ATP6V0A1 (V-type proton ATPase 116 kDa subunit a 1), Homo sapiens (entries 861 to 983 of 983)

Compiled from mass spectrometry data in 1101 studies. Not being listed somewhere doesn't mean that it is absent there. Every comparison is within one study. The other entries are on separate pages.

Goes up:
human PANC-1 pancreatic cancer cells | RMC-7977 (168 h) vs DMSO | 1.9-fold (n=3)
human pancreatic ductal adenocarcinoma cells | JWJ-01-306 (5 days) vs DMSO | 1.6-fold (n=3)
human ReNcell neural stem cells differentiated into neurons | day 18 vs day 0 of neuronal induction, 3D culture | 1.6-fold (n=2)
human RPE1 cells arrested in G1 with palbociclib | palbociclib 6 days vs 2 days | 1.4-fold (n=3)
human RPE1 cells arrested in G1 with palbociclib | palbociclib alone (enlarged) vs palbociclib plus Torin1 for 6 days | 1.5-fold (n=3)
human RPE1 cells arrested in G1 with palbociclib | enlarged cells vs contact-inhibited cells, both in palbociclib for 6 days | 1.4-fold (n=3)
human RPTEC/TERT1 renal proximal tubular epithelial cells | FLCN knockout vs FLCN wild-type | 5.7-fold (n=3)
in vitro differentiated human SGBS adipocytes | 10 µM TBBPA vs DMSO (8 days) | 1.6-fold (n=4)
human SH-SY5Y neuroblastoma cells | retinoic acid (7 days) vs vehicle | 1.7-fold (n=3)
human SH-SY5Y neuroblastoma cells | differentiated vs undifferentiated, wild type | 1.9-fold (n=3)
human SH-SY5Y neuroblastoma cells | FT671 vs DMSO, undifferentiated | 2.6-fold (n=3)
human SH-SY5Y neuroblastoma cells | retinoic acid in 10% FBS for 6 days vs undifferentiated | 1.7-fold (n=3)
human SH-SY5Y neuroblastoma cells | retinoic acid in 3% FBS for 6 days vs undifferentiated | 1.6-fold (n=3)
human SH-SY5Y neuroblastoma cells | differentiation for 10 days vs undifferentiated, wild type | 2.1-fold (n=3)
full-thickness skin biopsies from leg wounds of healthy older adults | 2 days after wounding vs 1 day after wounding | 1.7-fold (n=14)
full-thickness skin biopsies from leg wounds of healthy older adults | 7 days after wounding vs 1 day after wounding | 1.6-fold (n=14)
patient-derived SU-DIPGXIII diffuse midline glioma cells | FB23-2 (8 µM, 24 h) vs DMSO | quantified only in FB23-2 (n=3)
human SW620 colorectal adenocarcinoma cells | Pladienolide B (1.5 nM, 48 h) vs untreated | 1.3-fold (n=3)
intact dorsal forebrain-enriched telencephalic organoids grown from human H9 embryonic stem cells | day 90 vs day 60 | 1.3-fold (n=3)
undifferentiated human THP-1 monocytic cells | 20 nm ammonium gold nanoparticles (15 µg/mL, 24 h) vs untreated | 1.6-fold (n=3)
PMA-differentiated human THP-1 macrophages vs human THP-1 cells | PMA-differentiated M0 macrophages vs undifferentiated THP-1 monocytes | 5.4-fold (n=3)
human naive pluripotent stem cells differentiated in 2D culture toward trophectoderm | 2% DMSO vs N2B27 medium without DMSO | 1.6-fold
human U251 glioblastoma cells under continuous temozolomide treatment | temozolomide for 6 days vs untreated | 1.7-fold (n=5)
human U251 glioblastoma cells under continuous temozolomide treatment | temozolomide for 10 days vs untreated | 1.6-fold (n=5)
human WaGa Merkel cell carcinoma cells | TA shRNA knockdown vs no knockdown, both with doxycycline for 9 days | 1.8-fold (n=3)
human WaGa Merkel cell carcinoma cells | TA shRNA knockdown vs wild type (10 days) | 1.5-fold (n=3)
human WI-38 fibroblast cells | aging vs control | 3.4-fold

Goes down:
angular gyrus of human brain, sarkosyl-insoluble fraction | Alzheimer's disease vs age-matched controls | 1.6-fold (n=44)
primary B cells isolated from human peripheral blood and cultured | EBV infection (2 days) vs uninfected | 1.3-fold (n=3)
primary B cells isolated from human peripheral blood and cultured | EBV infection (4 days) vs uninfected | 1.7-fold (n=3)
primary B cells isolated from human peripheral blood and cultured | EBV infection (7 days) vs uninfected | 1.8-fold (n=3)
primary B cells isolated from human peripheral blood and cultured | EBV infection (14 days) vs uninfected | 1.5-fold (n=3)
human C3A hepatocellular carcinoma cells | 3D culture vs 2D culture | 2.1-fold (n=3)
human Calu-3 lung adenocarcinoma cells | alpha variant SARS-CoV-2 (7 days) vs not infected | 1.3-fold (n=3)
primary normal human epidermal keratinocytes (NHEK) expanded in culture | UVA irradiation (7 days) vs unirradiated | quantified only in control 7 d (n=3)
human HCT116 cells | indisulam (24 h) vs DMSO | 1.5-fold (n=6)
human HEK293 Flp-In T-REx cells | ATP5MG-tFT vs ILE-Deg-tFT expression | 1.6-fold (n=4)
lysosomes purified from human HEK293T cells | LYSET knockout vs wild type | 1.8-fold (n=3)
human HEK293T cells | MARCHF6 knockout vs non-targeting control | 1.4-fold (n=3)
hepatic progenitor cells (day 9 of differentiation) derived from human embryonic stem cells | HNF4A DNA-binding domain deletion vs wild type, at day 9 | 2.8-fold (n=4)
immature hepatocytes (day 16 of differentiation) derived from human embryonic stem cells | HNF4A DNA-binding domain deletion vs wild type, at day 16 | 2.2-fold (n=4)
human Huh7.5 hepatoma cells transduced with lentivirus | dengue virus 2 infection vs mock, in empty-vector control cells | 1.6-fold (n=5)
human induced pluripotent stem cells differentiated into keratinocytes in culture | passage 0 vs day 17 of differentiation | 1.8-fold (n=5)
human K029A melanoma cells | chronic BRAF-inhibitor resistant vs parental, both DMSO-treated | 4-fold (n=3)
human K562 chronic myeloid leukemia cells and their imatinib-resistant derivative ImR | imatinib-resistant ImR vs parental K562, both drug-free | 1.3-fold (n=4)
kidney organoids differentiated from human induced pluripotent stem cells | day 34 vs day 22 of differentiation | 2.5-fold (n=3)
membrane proteins from human lung adenocarcinoma cell lines | CL1-5 cell line vs CL1-0 cell line | 2.1-fold (n=3)
human MDA-MB-231 breast cancer cells vs human MCF-10A breast epithelial cells | MDA-MB-231 triple-negative breast cancer cells vs non-tumorigenic MCF-10A cells | 3-fold (n=9)
in vitro polarized macrophages derived from blood monocytes of healthy donors | M1 polarization (LPS + IFN-gamma) vs M2 polarization (IL-4 + IL-13) | 2-fold (n=3)
human NCI-H1944 lung adenocarcinoma cells | IFN-γ (24 h) vs no IFN-γ, both with negative control siRNA | 1.3-fold (n=3)
human NCI-H1944 lung adenocarcinoma cells | IFN-γ (48 h) vs no IFN-γ, both with negative control siRNA | 1.4-fold (n=3)
human PC3 prostate cancer cells vs human RWPE-1 benign prostate epithelial cells | PC3 prostate cancer cells vs benign RWPE-1 cells, both in MEM | 2.3-fold (n=3)
human induced pluripotent stem cell-derived retinal pigment epithelium monolayers | 48 h after enzymatic dissociation vs undissociated monolayer | 1.5-fold (n=3)
syncytiotrophoblasts differentiated in culture from human trophoblast stem cells | BAP1 overexpression vs control, after syncytiotrophoblast differentiation | 1.9-fold (n=3)
laser-microdissected formalin-fixed post-mortem human brain tissue | MS chronic inactive lesion vs control white matter | 7.4-fold (n=3)
laser-microdissected formalin-fixed post-mortem human brain tissue | MS chronic inactive lesion vs MS periplaque white matter | 7.1-fold (n=3)

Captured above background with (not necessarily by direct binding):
anti-FLAG pull-downs from human 293FT cells | FLAG-SPSB1 pull-down vs empty vector pull-down | 12-fold (n=4)
anti-HA Lyso-IP from human ARPE19 cells | TMEM192-HA Lyso-IP of wild type cells vs cells without HA tag | 12-fold (n=4)
Sid-bait resin pull-downs from human cultured cells | Sid bait pull-down vs resin without bait, untreated cells | 30-fold (n=3)
Sid-bait resin pull-downs from human cultured cells | Sid bait pull-down vs resin without bait, monensin-treated cells | quantified only in monensin, Sid (n=3)
antibody pull-downs from live cultured human cells | 2E7 antibody pull-down vs control IgG pull-down, both with in situ crosslinking | quantified only in 2E7 crosslinked (n=2)
anti-HA pull-downs from human glioblastoma cells | CD47 pull-down vs control vector | 13-fold (n=3)
lysosome immunoprecipitates (LysoIP, HA-tagged) from patient-derived glioblastoma stem-like cells vs FLAG-tag control immunoprecipitates from patient-derived glioblastoma stem-like cells | HA lysosome IP vs FLAG control IP, both DMSO-treated | 3.1-fold (n=4)
lysosome immunoprecipitates (LysoIP, HA-tagged) from patient-derived glioblastoma stem-like cells vs FLAG-tag control immunoprecipitates from patient-derived glioblastoma stem-like cells | HA lysosome IP vs FLAG control IP, both mepazine-treated | 4.4-fold (n=4)
streptavidin pull-downs of probe-labeled proteins from HEK293 cell lysate | 10 µM P2:9 probe vs DMSO without probe | 2.1-fold (n=4, technical repeats)
streptavidin pull-downs of APEX2-biotinylated proteins from human HEK293 Flp-In cells | DOR-APEX2 pull-down vs cytoplasmic GFP-APEX2 pull-down, both with non-targeting siRNA | 3.4-fold (n=3)
Strep-Tactin pull-downs from human HEK293 cells with doxycycline-induced tagged protein expression | SLC12A6 pull-down vs GFP-SH control pull-down | quantified only in SLC12A6 bait (n=2)
GFP-Trap pull-downs from human HEK293 cells overexpressing EGFP-tagged constructs | EGFP-MAST1 truncation mast27 pull-down vs EGFP alone | quantified only in MAST1 trunc 27 (n=3)
GFP-Trap pull-downs from human HEK293 cells overexpressing EGFP-tagged constructs | EGFP-MAST1 truncation mast116 pull-down vs EGFP alone | quantified only in MAST1 trunc 116 (n=3)
GFP-Trap pull-downs from human HEK293 cells overexpressing EGFP-tagged constructs | EGFP-MAST1 truncation mast168 pull-down vs EGFP alone | quantified only in MAST1 trunc 168 (n=3)
streptavidin pull-downs of biotinylated proteins from human Flp-In T-REx 293 cells expressing TurboID fusions | TurboID-TMEM192 vs cytosolic TurboID-NES, both after starvation and replenishment | 4.5-fold (n=3)
lysosome immunoprecipitations from human 293T cells expressing tagged TMEM192 | TMEM192-3xHA vs TMEM192-2xFLAG IP, in TECPR2 mutant cells | 4.8-fold (n=4)
streptavidin pull-downs of APEX2-biotinylated proteins from human HEK293T cells | lysosomal APEX2 (LAMP1) vs cytosolic APEX2 (NES) | 33-fold (n=3)
streptavidin pull-downs of APEX2-biotinylated proteins from human HEK293T cells | late endosome/lysosome APEX2 (LAMTOR1) vs cytosolic APEX2 (NES) | 6-fold (n=3)
anti-FLAG pull-downs from human HEK293T cells co-expressing PLD3 and FICD | PLD3-FLAG pull-down vs untagged PLD3 control | quantified only in PLD3-FLAG bait (n=3)
anti-myc pull-downs from human HEK293T cells | EMC1-myc (Bpa variants) pull-down vs empty vector control | 3.3-fold (n=4)
streptavidin pull-downs of biotinylated proteins from human HEK293 T-REx cells expressing miniTurboID-V5 | PRICKLE2 miniTurboID vs miniTurboID alone | 3.7-fold (n=5)
streptavidin pull-downs of biotinylated proteins from human HEK293 T-REx cells expressing miniTurboID-V5 | PRICKLE3 miniTurboID vs miniTurboID alone | 3.3-fold (n=5)
anti-AAK1 immunoprecipitates from human hTERT RPE1 cells | anti-AAK1 IP from wild-type vs AAK1 knockout cells | 6.8-fold (n=4)
anti-galectin-9 immunoprecipitates from human monocyte-derived dendritic cells vs anti-IgG isotype control immunoprecipitates from human monocyte-derived dendritic cells | galectin-9 IP vs isotype IgG IP | 37-fold (n=3)
streptavidin pull-downs from human cells with doxycycline-induced NRAS Q61R expression after 14 days of senescence induction | 673A-Ald probe pull-down vs DMSO no-probe control | 2.4-fold (n=4)
streptavidin pull-downs from patient-derived glioblastoma culture U3047MG | endocytosed biotinylated capture vs control capture, hypoxia | 9.3-fold (n=3)
GFP-Trap pull-downs from transfected human RPE-1 cells | LAMTOR1-GFP pull-down vs GFP alone, in USP32 wild-type cells | 95-fold (n=3)
streptavidin pull-downs from human U87MG glioma cells | endocytosed biotinylated capture vs control capture, normoxia | 9.1-fold (n=3)
streptavidin pull-downs from human U87MG glioma cells | endocytosed biotinylated capture vs control capture, hypoxia | 7.1-fold (n=3)

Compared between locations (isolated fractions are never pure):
Homo sapiens A549 cells | late vs early endosomes, infected without amphotericin B | 3.7-fold higher (n=3)
Homo sapiens extracellular vesicles | adipocyte-fraction EVs vs stromal vascular fraction EVs | 1.6-fold higher (n=11)
archival FFPE triple-negative breast cancer tissue, laser-microdissected cellular neighborhoods | immune-enriched vs tumor-enriched cellular neighborhood | 15-fold higher (n=4)
Homo sapiens CD4+ T cells | membrane/organelle fraction vs cytosol, resting cells | 2.9-fold higher (n=3)
cortical brain tissue of healthy adult humans | isolated cerebral vessels vs bulk cortical tissue | 4.1-fold lower (n=4)
Homo sapiens cultured cells | nucleus vs cytoplasm in mock-infected cells | 5.8-fold higher (n=4)
Homo sapiens | cultured fibroblasts vs cultured keratinocytes | 2.8-fold lower (n=5)
laser-capture microdissected formalin-fixed lung tissue from humans | fibroblastic foci vs IPF alveoli | quantified only in IPF alveoli (n=12)
Homo sapiens | fibroblasts vs iPSCs | 1.6-fold higher (n=3)
Homo sapiens | foreskin fibroblasts vs HS980 embryonic stem cells | 1.4-fold higher (n=3)
Homo sapiens foreskin fibroblasts | nuclear vs cytoplasmic fraction, mock-infected | 12-fold higher (n=3)
Homo sapiens | tumor cell regions vs cancer-associated fibroblast regions | 3.9-fold higher (n=3)
Homo sapiens HBMEC/ciB cells | plasma membrane vs crude membrane in HBMEC/ciB cells | 1.6-fold higher (n=3)
Homo sapiens plasma membrane | HBMEC/ciB vs hCMEC/D3 plasma membrane | 1.7-fold lower (n=3)
Homo sapiens hCMEC/D3 cells | plasma membrane vs crude membrane in hCMEC/D3 cells | 1.5-fold higher (n=3)
Homo sapiens | HCT116 vs HCT15 cells, both with BSA vehicle | 1.7-fold higher (n=6)
Homo sapiens HEK293F cells | nuclear fraction vs cytoplasmic fraction | 1.6-fold higher (n=4)
human HEK293T cells expressing cleavable epitope-tagged REEP5 | microsomes vs cell lysate | 2.5-fold higher (n=3)
human HEK293T cells expressing cleavable epitope-tagged SEC61b | microsomes vs cell lysate | 2.9-fold higher (n=3)
Homo sapiens | hepatic stellate cells vs hepatocytes | 4.3-fold higher (n=3)
Homo sapiens | HLE cells vs PH5CH hepatocytes | 2.1-fold higher (n=3)
extracellular vesicles from conditioned medium of human Jurkat cells | 100,000 g pellet vs 10,000 g pellet | 1.6-fold higher (n=3)
Homo sapiens | KURAMOCHI vs OVSAHO cells | 1.7-fold higher (n=6)
extracellular vesicles from human MDA-MB-231 breast cancer cells | MoVes vs small EVs | 2-fold higher (n=3)
Homo sapiens | hSYN1::dTomato+ neurons vs SOX2::EGFP+ progenitors at day 40 | 1.7-fold higher (n=3)
Homo sapiens | hSYN1::dTomato+ neurons vs SOX2::EGFP+ progenitors at day 60 | 1.9-fold higher (n=3)
Homo sapiens | hSYN1::dTomato+ neurons vs SOX2::EGFP+ progenitors at day 90 | 1.6-fold higher (n=3)
Homo sapiens | hSYN1::dTomato+ neurons vs SOX2::EGFP+ progenitors at day 120 | 1.5-fold higher (n=3)
Homo sapiens | islets vs exocrine tissue, non-pregnant | 5.7-fold higher (n=6)
Homo sapiens | PC3 vs 22RV1 cells, both vehicle controls in full medium | quantified only in 22RV1 control (n=2)
Homo sapiens prefrontal cortex | large EVs vs small EVs, both from non-demented controls | 3.5-fold lower (n=3, technical repeats)
Homo sapiens cell surface | RS4;11 B-ALL cells vs EBV B lymphoblastoid cells | quantified only in EBV B cells (n=3)
formalin-fixed paraffin-embedded mid-gestation human fetal brain tissue (14-16 gestational weeks) | spinal cord vs cerebral cortex | 4.2-fold higher (n=6)
Homo sapiens trophectoderm stem cells | extracellular vesicles vs whole cell lysate | 2.8-fold higher (n=6)
Homo sapiens | whole adipose tissue vs stromal vascular fraction | 1.7-fold lower (n=7)
laser-microdissected formalin-fixed post-mortem human brain tissue | white matter vs cortex in control brain | 21-fold lower (n=3)

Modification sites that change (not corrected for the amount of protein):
K288 ubiquitylation (GlyGly on lysine) (Q93050): left atrial appendage tissue of patients undergoing cardiac valve surgery | atrial fibrillation vs sinus rhythm | 1.9-fold higher (n=3)
K666 ubiquitylation (GlyGly on lysine) (Q93050): left atrial appendage tissue of patients undergoing cardiac valve surgery | atrial fibrillation vs sinus rhythm | 1.6-fold higher (n=3)